Title: Nipsnap homolog 2 (NIPSNAP2) in Macaca fascicularis

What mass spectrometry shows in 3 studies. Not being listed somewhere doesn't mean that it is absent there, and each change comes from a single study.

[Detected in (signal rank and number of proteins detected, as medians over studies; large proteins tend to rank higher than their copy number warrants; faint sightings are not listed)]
- cerebral cortex [#820 of 5300 (1 study)]
- spinal cord [#880 of 5200 (1 study)]
- liver [#1600 of 4300 (1 study)]

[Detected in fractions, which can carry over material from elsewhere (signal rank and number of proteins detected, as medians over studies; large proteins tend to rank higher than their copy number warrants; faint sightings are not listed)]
- cerebral cortex, synaptosomes [#1500 of 7900 (1 study)]